Lipids in cardiac puncture plasma of high-fat-fed male 129S6 mice

Male 129S6 mice from a second vendor were fed a 60% fat diet for 12 weeks, fasted for 2 hours, and bled by cardiac puncture. Plasma lipids were measured by C8 reversed-phase LC-MS in positive mode. This substrain is genetically close to 129S1 and also resists diet-induced metabolic syndrome, but it carries a different gut microbiota.

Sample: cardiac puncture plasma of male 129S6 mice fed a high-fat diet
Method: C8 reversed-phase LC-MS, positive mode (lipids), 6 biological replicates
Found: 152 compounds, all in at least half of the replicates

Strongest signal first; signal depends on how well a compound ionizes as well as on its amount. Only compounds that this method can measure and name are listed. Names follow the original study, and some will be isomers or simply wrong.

PC 40:6; CE 18:2; CE 20:4; PC 36:2; PC 34:2; PC 36:4; PC 38:6; PC 38:4; PC 34:1; PC 36:3.
TG 52:3; PC 36:1; TG 52:2; TG 54:4; LPC 16:0; PC P-36:3 or PC O-36:4; TG 54:3; LPC 18:0; CE 18:1; PC 38:3.
CE 22:6; TG 56:8; SM 18:1;O2/16:0; TG 54:2; TG 56:7; SM 18:1;O2/22:0; TG 56:6; TG 50:2; TG 50:1; PC 32:0.
TG 54:6; CE 20:3; TG 52:5; TG 52:4; PE 38:2; SM 18:1;O2/24:1; CE 18:3; PC 38:2; TG 50:3; CE 16:0.
TG 56:4; LPC 18:1; TG 56:3; TG 52:1; PC 34:3; PC 34:0; TG 56:5; TG 54:7; TG 54:5; SM 18:1;O2/20:0.
PC O-36:5 or PC P-36:4; TG 54:1; PC P-34:1 or PC O-34:2; CE 16:1; SM 18:1;O2/18:0; SM 18:1;O2/16:1; TG 56:2; SM 18:1;O2/24:0; TG 50:4; PC P-38:5 or PC O-38:6.
PC 32:1; PE 38:6; TG 50:0; PI 38:4; TG 48:2; PE P-36:1 or PE O-36:2; TG 53:3; LPE 20:0; Cholesterol; TG 53:2.
PC P-34:2 or PC O-34:3; TG 48:0; PC P-36:1 or PC O-36:2; LPC 20:4; CE 18:0; PC 36:0; PC P-40:6 or PC O-40:7; TG 48:1; TG 51:2; PE P-38:6 or PE O-38:7.
TG 52:0; DG 36:3; PS 38:6; DG 36:2; TG 55:3; PE P-40:6 or PE O-40:7; TG 48:3; PC P-36:2 or PC O-36:3; TG 56:1; PE P-36:4 or PE O-36:5.
PE 36:2; TG 52:6; TG 51:1; SM 18:1;O2/14:0; LPC 20:0; DG 34:1; PC 32:2; DG 38:4; PC P-36:0 or PC O-36:1; LPE 22:0.
PE 36:3; PE 36:4; TG 46:1; TG 46:2; DG 38:5; DG 36:4; TG 48:4; TG 46:0; PC 30:0; TG 49:2.
TG 55:2; LPC 20:1; DG 34:2; Cer 18:1;O2/22:0; TG 51:0; PE 38:5; DG 36:1; LPE 18:0; TG 49:1; PE P-36:2 or PE O-36:3.
PC 34:4; MG 18:0; PE 36:0; LPE 16:0; Cer 18:1;O2/24:0; TG 49:0; TG 49:3; DG 36:0; TG 46:3; DG 34:0.
PE 34:0; TG 44:1; PE 36:1; Cer 18:1;O2/24:1; TG 44:0; Coenzyme Q9; PE P-34:1 or PE O-34:2; DG 32:0; LPE 22:6; LPE 18:1.
LPC 14:0; TG 44:2; LPE 20:4; LPC O-16:1; PS 34:0; DG 34:3; TG 47:2; N-Palmitoyl ethanolamine; Cer 18:1;O2/16:0; TG 45:0.
DG 32:1; LPC O-18:1 or LPC P-18:0.

Phosphatidylcholines (PC 40:6, PC 36:2, PC 34:2) and cholesteryl esters (CE 18:2, CE 20:4) dominate the signal, with long-chain triglycerides such as TG 52:3 and TG 54:4 among the leading neutral lipids.